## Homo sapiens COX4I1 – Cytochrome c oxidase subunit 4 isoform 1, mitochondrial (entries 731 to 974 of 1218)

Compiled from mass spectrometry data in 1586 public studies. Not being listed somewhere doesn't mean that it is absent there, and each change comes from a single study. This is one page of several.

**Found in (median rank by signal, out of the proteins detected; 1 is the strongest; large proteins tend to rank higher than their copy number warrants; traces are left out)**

PSN1 cells — no. 1500 of 8900 (1 study)
epiretinal membrane — no. 530 of 1200 (1 study)
MRC-5 cells — no. 940 of 3500 (3 studies, 880 to 1100)
BPH1 cells — no. 630 of 1600 (1 study)
OE19 cells — no. 910 of 3200 (1 study)
glomerulus — no. 690 of 1800 (4 studies, 280 to 900)
embryo — no. 560 of 1200 (1 study)
endometrial organoids — no. 520 of 1100 (1 study)
bone marrow stromal cells — no. 860 of 2800 (2 studies, 570 to 1100)
SK-N-SH cells (Homo sapiens with Japanese encephalitis virus) — no. 910 of 3200 (1 study)
tear fluid — no. 820 of 2600 (2 studies, 780 to 860)
olfactory neuroepithelial cells — no. 880 of 2900 (1 study)
stem cell-derived cerebral organoids — no. 1200 of 5600 (1 study)
pancreatic stroma — no. 730 of 2000 (1 study)
mural thrombus — no. 690 of 1700 (1 study)
1BR3-hTERT cells — no. 1400 of 7400 (1 study)
MCF7-TR cells — no. 590 of 1300 (1 study)
WPMY-1 cells — no. 920 of 3100 (1 study)
fibroblastic foci — no. 870 of 2700 (1 study)
Flp-In 293 cells — no. 1500 of 7700 (1 study)
SK-N-SH cells (Homo sapiens with West Nile virus) — no. 950 of 3200 (1 study)
A-498 cells — no. 1200 of 5300 (2 studies, 730 to 1700)
pancreatic tumor stroma — no. 740 of 1900 (1 study)
H9 embryonic stem cells — no. 1100 of 4600 (1 study)
THP-1 macrophages (Homo sapiens with Vaccinia virus) — no. 1400 of 7200 (1 study)
maternal-fetal contact region — no. 590 of 1200 (1 study)
Tig120 fibroblasts — no. 990 of 3500 (1 study)
oocytes — no. 750 of 1900 (1 study)
small airway — no. 880 of 2600 (1 study)
gastric tumor tissue immune cells — no. 690 of 1600 (1 study)
liver microtissues — no. 620 of 1300 (1 study)
iPSC-derived neuronal cells — no. 1500 of 7600 (1 study)
infrarenal aorta — no. 840 of 2300 (1 study)
H226 cells — no. 970 of 3100 (1 study)
NCI-H1650 cells — no. 1000 of 3300 (1 study)
skeletal muscle myotubes — no. 1000 of 3400 (2 studies, 750 to 1300)
saliva (microbial community with Homo sapiens) — no. 590 of 1100 (1 study)
OCI-Ly1 cells — no. 1600 of 7900 (1 study)
iPS cells — no. 1000 of 3400 (5 studies, 540 to 1300)
embryoid bodies — no. 1500 of 7200 (1 study)
gastric tumor tissue — no. 690 of 1500 (1 study)
UPMM3 cells — no. 1000 of 3200 (1 study)
WaGa cells (Homo sapiens with Merkel cell polyomavirus) — no. 1200 of 4200 (1 study)
prostate tumor xenograft — no. 700 of 1500 (1 study)
NALM-6 cells — no. 1600 of 8100 (1 study)
epidermis of skin equivalent — no. 1100 of 3700 (1 study)
HMEC-1 cells — no. 1000 of 3300 (1 study)
lung alveoli — no. 750 of 1700 (1 study)
ventricular zone — no. 920 of 2600 (1 study)
trigeminal ganglion — no. 870 of 2300 (1 study)
JJN-3 cells — no. 1700 of 8400 (1 study)
iPSC-derived neural cells — no. 1700 of 8300 (1 study)
OE33 cells — no. 1300 of 4600 (2 studies, 470 to 2100)
OCI cells — no. 1000 of 2900 (1 study)
iPSC-derived retinal pigment epithelium — no. 1600 of 7600 (1 study)
AC16 cells (Homo sapiens with Severe acute respiratory syndrome coronavirus 2) — no. 1300 of 4400 (1 study)
QH cells — no. 1100 of 3500 (1 study)
HPAC cells — no. 940 of 2400 (3 studies, 710 to 1600)
spleen — no. 1100 of 3200 (1 study)
UPMM2 cells — no. 1100 of 3000 (1 study)
sural nerve — no. 580 of 920 (1 study)
lung airway cells — no. 740 of 1500 (1 study)
lentoid bodies — no. 1800 of 8700 (1 study)
SK-N-SH cells (Homo sapiens with Severe acute respiratory syndrome coronavirus 2) — no. 1300 of 4600 (1 study)
cortical neurons — no. 910 of 2200 (1 study)
HEK293T cells (Homo sapiens with Human immunodeficiency virus 1) — no. 550 of 800 (1 study)
dermis — no. 940 of 2300 (3 studies, 420 to 1300)
myoblasts (Homo sapiens with Zika virus) — no. 1100 of 3300 (1 study)
RT-112 cells — no. 1000 of 2600 (2 studies, 930 to 1100)
UM-UC-3 cells — no. 1300 of 4100 (2 studies, 740 to 1800)
decidua — no. 860 of 1900 (1 study)
adipose-derived stem cells — no. 1100 of 3100 (1 study)
COR-L24 cells — no. 1900 of 8500 (1 study)
bone marrow mesenchymal progenitor cells — no. 1200 of 3500 (1 study)
CA1 region of hippocampus — no. 1500 of 5300 (1 study)
iPSC-derived cortical neurons — no. 1600 of 5500 (2 studies, 920 to 2200)
VM-Cub-1 cells — no. 1000 of 2400 (1 study)
internal thoracic artery endothelial cells — no. 1200 of 3000 (1 study)
NCI-H929 cells — no. 2000 of 8500 (1 study)
placenta — no. 860 of 1600 (3 studies, 520 to 890)
3D bone model — no. 1300 of 3300 (1 study)
epithelium overlying fibroblastic foci — no. 1100 of 2500 (1 study)
urine — no. 1100 of 2300 (1 study)
fibroblasts (Homo sapiens with Human betaherpesvirus 5) — no. 1800 of 6900 (1 study)
NCH82 cells — no. 1100 of 2600 (1 study)
451Lu cells — no. 1400 of 4000 (1 study)
3D intestinal model (Homo sapiens with Entamoeba histolytica) — no. 790 of 1200 (1 study)
SW480 and SW620 cells — no. 1400 of 3700 (1 study)
BxPC-3 cells — no. 1300 of 3300 (3 studies, 440 to 1300)
tumor — no. 1800 of 6200 (1 study)
SW1990 cells — no. 1900 of 7000 (1 study)
amnion — no. 1100 of 2100 (1 study)
iris — no. 1200 of 2800 (1 study)
fibroblasts (Homo sapiens with Murine respirovirus) — no. 2000 of 7300 (1 study)
pleura — no. 1800 of 5500 (1 study)
lymphoblastoid cells — no. 1400 of 3600 (2 studies, 1200 to 1700)
HBLAK cells — no. 1200 of 2400 (1 study)
entorhinal cortex — no. 1700 of 4800 (1 study)
luminal progenitor cells — no. 1900 of 5800 (1 study)
RC-K8 cells — no. 2200 of 7800 (1 study)
myoblasts — no. 1300 of 2700 (2 studies, 1200 to 1300)
BT-474 cells — no. 1900 of 6100 (3 studies, 310 to 2900)
cartilage chondrocytes — no. 1400 of 3100 (1 study)
mature scar — no. 960 of 1400 (1 study)
ovarian clear cell carcinoma cells — no. 2000 of 6100 (1 study)
metastatic tumor — no. 1200 of 2100 (1 study)
gastric tumor stroma — no. 1000 of 1500 (1 study)
HCCLM3 cells — no. 2100 of 5800 (1 study)
lung microvascular endothelial cells — no. 1900 of 4600 (1 study)
D283 Med cells — no. 2800 of 9600 (1 study)
midbrain organoids — no. 2300 of 6300 (1 study)
Hs 578T cells — no. 2200 of 5600 (2 studies, 710 to 3700)
adrenal medulla — no. 1500 of 2400 (1 study)
circulating osteoprogenitor cells — no. 1600 of 2900 (1 study)
MDA-MB-231-LM2 cells — no. 2300 of 5600 (1 study)
Patu-T cells — no. 1600 of 2800 (1 study)
renal proximal tubular epithelial cells — no. 2800 of 7500 (1 study)
renal proximal tubular epithelial cells (Homo sapiens with BK polyomavirus) — no. 2800 of 7500 (1 study)
SCC61 cells — no. 1900 of 3300 (1 study)
dental pulp stem cells — no. 2200 of 4400 (1 study)
choroid plexus organoids — no. 2800 of 6300 (1 study)
low-grade serous ovarian cancer cells — no. 2000 of 3400 (1 study)
HFF cells infected with parasites (Toxoplasma gondii with Homo sapiens) — no. 2400 of 4000 (1 study)
ABC-1 cells — no. 2200 of 3300 (1 study)
urothelial cells — no. 3700 of 7500 (1 study)
urothelial cells (Homo sapiens with BK polyomavirus) — no. 3800 of 7500 (1 study)
cultured breast cell line — no. 4200 of 6900 (1 study)
LM2 cells — no. 4500 of 7400 (1 study)

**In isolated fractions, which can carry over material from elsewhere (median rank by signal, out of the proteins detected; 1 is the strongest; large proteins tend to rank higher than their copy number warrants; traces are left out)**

P493-6 cells, membranes — no. 8 of 2700 (1 study)
Jurkat cells, SMA-resistant membranes — no. 6 of 1500 (1 study)
substantia nigra, synaptosomes — no. 8 of 1100 (1 study)
HL-60 cells, SMA-resistant membranes — no. 10 of 1400 (1 study)
HAP1 cells, mitochondria — no. 17 of 2700 (1 study)
K562 cells, SMA-resistant membranes — no. 9 of 710 (1 study)
SH-SY5Y cells, cell surface — no. 18 of 2300 (1 study)
spinal cord, synaptoneurosomes — no. 31 of 5500 (1 study)
SHEP21N cells, membranes — no. 33 of 3200 (1 study)
retina, RIPA buffer extract — no. 42 of 4600 (1 study)
induced pluripotent stem cells, mitochondria-enriched membranes — no. 36 of 3300 (1 study)
HEK293T cells, mitochondria — no. 35 of 2800 (3 studies, 18 to 69)
HCT116 cells, mitochondria — no. 30 of 1900 (2 studies, 24 to 37)
NALM-6 cells, SMA-resistant membranes — no. 18 of 580 (1 study)
KG-1a cells, SMA-resistant membranes — no. 39 of 2700 (1 study)
CD138+ myeloma plasma cells, cell surface — no. 19 of 510 (1 study)
kidney tubulointerstitium, cellular fraction — no. 44 of 2000 (1 study)
MDA-MB-231 cells, membranes — no. 70 of 4300 (1 study)
skeletal muscle, mitochondria-enriched fraction — no. 40 of 1100 (1 study)
HEK293 cells, mitochondria — no. 68 of 3100 (6 studies, 12 to 210)
U2OS cells, mitochondria-enriched membranes — no. 76 of 3900 (1 study)
glomerulus, cellular fraction — no. 62 of 2300 (1 study)
fibroblasts, mitochondria-enriched membranes — no. 80 of 3100 (1 study)
K562 cells, mitochondria insoluble fraction — no. 77 of 2700 (1 study)
umbilical vein endothelial cells, mitochondria — no. 85 of 2900 (1 study)
HEK293F cells, microsomes — no. 94 of 3500 (1 study)
MCF7 cells, membrane and organelle fraction — no. 70 of 1800 (1 study)
neuroblastoma xenograft, plasma membrane — no. 110 of 4300 (1 study)
U2OS cells, mitochondrial membranes — no. 100 of 3600 (1 study)
16HBE14o- cells, microvesicles — no. 110 of 3800 (1 study)
hippocampus, RIPA buffer extract — no. 120 of 4200 (1 study)
K562 cells, mitochondria — no. 100 of 3100 (1 study)
RPMI 8226 cells, cell surface — no. 110 of 2900 (2 studies, 100 to 110)
MCF-12F cells, mitochondria — no. 97 of 2100 (1 study)
cerebral cortex, synaptoneurosomes — no. 160 of 5400 (1 study)
NCCIT cells, membranes — no. 130 of 3400 (1 study)
MCF7 cells, nucleus — no. 69 of 980 (1 study)
NCI-H358 tumoroids, extracellular matrix extract — no. 110 of 2500 (1 study)
HEK293F cells, nucleus — no. 160 of 5100 (1 study)
K562 cells, mitochondria soluble fraction — no. 110 of 2200 (1 study)
adipocytes, mitochondria — no. 110 of 2000 (1 study)
dermal fibroblasts, extracellular matrix — no. 94 of 1400 (1 study)
umbilical vein endothelial cells, mitochondria (Homo sapiens with Acinetobacter baumannii) — no. 130 of 2600 (1 study)
T47D cells, mitochondria — no. 120 of 2100 (1 study)
glioblastoma cells, mitochondria-associated membranes — no. 220 of 7500 (1 study)
angular gyrus, sarkosyl-insoluble fraction — no. 240 of 7500 (1 study)
middle frontal gyrus, membranes — no. 120 of 1700 (1 study)
lung adenocarcinoma cell lines, membranes — no. 130 of 2200 (1 study)
DOK cells, migrasomes — no. 140 of 2300 (1 study)
HEK293 cells, soluble fraction — no. 200 of 4300 (1 study)
substantia nigra, neuromelanin granules — no. 130 of 1800 (1 study)
SH-SY5Y cells, extracellular neuromelanin-like granules — no. 130 of 1900 (1 study)
BV-173 cells, cell surface — no. 160 of 2500 (1 study)
apoptotic bodies, extracellular vesicles — no. 150 of 2200 (1 study)
engineered vascular tissue, soluble extract — no. 290 of 8100 (1 study)
Kelly cells, plasma membrane — no. 190 of 3400 (1 study)
L363 cells, cell surface — no. 180 of 3000 (1 study)
fetal cortex cerebroids, soluble ECM fraction — no. 190 of 2800 (1 study)
liver, RIPA-soluble fraction — no. 170 of 2200 (1 study)
lung, insoluble fraction — no. 130 of 1400 (1 study)
liver, microsomes — no. 220 of 3800 (1 study)
SK-N-BE(2)-C cells, plasma membrane — no. 250 of 4900 (1 study)
HEK293 cells, exported nanoparticle-condensate complexes — no. 190 of 2500 (1 study)
SH-SY5Y cells, plasma membrane — no. 250 of 4600 (1 study)
iPSC-derived cardiac fibroblast matrix, decellularized extracellular matrix — no. 290 of 5700 (1 study)
liver, low-speed pellet — no. 230 of 3600 (1 study)
MOLM-13 cells, mitochondria — no. 180 of 2100 (1 study)
brain white matter, myelin — no. 270 of 4600 (1 study)
cerebral cortex, microvessels — no. 310 of 6100 (1 study)
MDA-MB-231 cells, mitochondria — no. 190 of 2100 (1 study)
fibroblasts, mitochondria — no. 200 of 2300 (1 study)
AMO-1 cells, cell surface — no. 240 of 3000 (2 studies, 220 to 270)
SK-N-AS cells, plasma membrane — no. 320 of 4400 (1 study)
SUP-B15 cells, cell surface — no. 240 of 2300 (1 study)
trophectoderm stem cells, nanovesicles — no. 230 of 2100 (1 study)
BEAS-2B cells, cytoplasm — no. 310 of 3800 (1 study)
retinal pigment epithelium, mitochondria-enriched fraction — no. 330 of 4100 (1 study)
skin, amyloid fibril extract — no. 220 of 1900 (1 study)
blood plasma, extracellular vesicles — no. 270 of 2700 (2 studies, 170 to 360)
HEK293T cells, gel filtration complex fractions — no. 210 of 1500 (1 study)
NLF cells, plasma membrane — no. 360 of 4300 (1 study)
cerebral cortex, insoluble fraction — no. 190 of 1200 (1 study)
HCT116 cells, membranes — no. 300 of 3100 (2 studies, 210 to 400)
SEM cells, cell surface — no. 270 of 2400 (1 study)
SH-SY5Y cells, mitochondria — no. 320 of 3000 (1 study)
foreskin fibroblasts, cytoplasm — no. 450 of 5900 (1 study)
A549 cells, nucleus — no. 230 of 1500 (1 study)
RS4;11 cells, cell surface — no. 310 of 2600 (1 study)
HEK293 cells, chromatin — no. 410 of 4500 (1 study)
myeloma plasma cells, cell surface — no. 290 of 2000 (1 study)
U2OS cells, nucleus — no. 260 of 1600 (1 study)
retina, lysis buffer extract — no. 450 of 4400 (1 study)
U2OS cells, chromatin — no. 400 of 3600 (2 studies, 200 to 600)
EBV B lymphoblastoid cells, cell surface — no. 350 of 2700 (1 study)
BLaER1 cells, chromatin — no. 480 of 4800 (1 study)
lung, soluble fraction — no. 340 of 2300 (1 study)
16HBE14o- cells, microvesicles (Homo sapiens with Mycobacteroides abscessus) — no. 490 of 4500 (1 study)
NBL-S cells, plasma membrane — no. 510 of 4800 (1 study)
TOM-1 cells, cell surface — no. 350 of 2300 (1 study)
NCI-H358 cells in decellularized lung scaffold, extracellular matrix extract (Homo sapiens with Rattus norvegicus) — no. 410 of 3000 (1 study)
Jurkat cells, nucleus — no. 330 of 1900 (1 study)
IMR-90 cells, insoluble fraction — no. 650 of 7300 (1 study)
SK-BR-3 cells, membranes — no. 380 of 2500 (1 study)
virions (Human betaherpesvirus 5 with Homo sapiens) — no. 400 of 2800 (1 study)
U2OS cells, mitochondria — no. 360 of 2100 (1 study)
frontal cortex, aggregate-depleted supernatant — no. 310 of 1500 (1 study)
angular gyrus, Sarkosyl-soluble fraction — no. 500 of 4000 (1 study)
lung fibroblasts, extracellular matrix — no. 230 of 850 (1 study)
prefrontal cortex, large extracellular vesicles — no. 260 of 1100 (1 study)
PNT2 cells, membranes — no. 440 of 3000 (1 study)
H1299 cells, nuclear inclusions — no. 460 of 3300 (1 study)
IMR-5 cells, plasma membrane — no. 540 of 4500 (1 study)
gastric mucus, mucus — no. 250 of 970 (1 study)
LAPC-4 cells, extracellular vesicles — no. 610 of 5600 (1 study)
Caco-2 cells, membranes — no. 420 of 2600 (1 study)
K562 cells, lysosomes — no. 500 of 3700 (1 study)